== Anionic phospholipids and gangliosides in mildly diseased tricuspid aortic valve tissue from men ==

Mildly diseased regions of tricuspid aortic valves were taken from male patients having the valve replaced for severe aortic stenosis. Targeted LC-SRM in negative ion mode, calibrated with class-matched internal standards, quantified a panel of phosphatidylserines, phosphatidylinositols, phosphatidylglycerols, cardiolipins, GM3 gangliosides and lyso species. Classes outside this panel were not measured here.

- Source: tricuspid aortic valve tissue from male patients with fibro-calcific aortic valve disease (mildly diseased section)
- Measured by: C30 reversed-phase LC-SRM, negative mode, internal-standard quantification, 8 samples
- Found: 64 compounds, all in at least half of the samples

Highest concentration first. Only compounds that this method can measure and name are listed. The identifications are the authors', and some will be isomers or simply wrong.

- PS 18:0_18:1
- PI 18:0_20:4
- PS 18:0_22:4
- PS 18:0_22:6
- PS 18:0_20:4
- PS 18:0_22:5
- PS 18:0_20:3
- PI 18:1_20:4
- PI 16:0_20:4
- PS 18:1_20:1
- PI 18:0_18:1
- PI 16:0_18:1
- PS 18:0_18:2
- PS 18:1_22:1
- PI 18:1_18:1
- GM3 42:1;O2
- GM3 42:2;O2
- PS 16:0_18:1
- PI 18:0_20:3
- CL 72:8
- PG 18:1_18:1
- CL 72:7
- PI 16:0_18:2
- GM3 18:1;O2/16:0
- PI 18:0_22:5
- PG 16:0_18:1
- GM3 18:1;O2/18:0
- PI 18:0_22:4
- PI 18:0_22:6
- PS 16:0_18:0
- GM3 40:1;O2
- CL 72:6
- PI 17:0_20:4
- PG 18:1_20:4
- GM3 41:1;O2
- PG 18:1_22:6
- PI 16:0_16:0
- PG 18:1_22:5
- CL 74:10
- PI 16:0_16:1
- GM3 38:1;O2
- GM3 40:2;O2
- PG 18:1_22:4
- PI 16:0_22:6
- PG 18:2_22:6
- CL 70:7
- GM3 36:2;O2
- LPI 18:0
- PI 17:0_18:2
- GM3 44:2;O2
- GM3 38:2;O2
- GM3 40:0;O2
- LPS 18:0
- GM3 44:1;O2
- GM3 39:1;O2
- GM3 34:2;O2
- GM3 34:0;O2
- PG 20:4_20:4
- PI 20:4_20:4
- GM3 36:0;O2
- LPS 18:1
- LPI 20:4
- LPI 18:1
- LPS 20:4

The panel is led by stearoyl-containing phosphatidylserines, chiefly PS 18:0_18:1, and by PI 18:0_20:4. Cardiolipins, which are markers of mitochondrial membranes, appear at low levels, with CL 72:8 the largest. Lysophosphatidylserines and lysophosphatidylinositols sit near the bottom.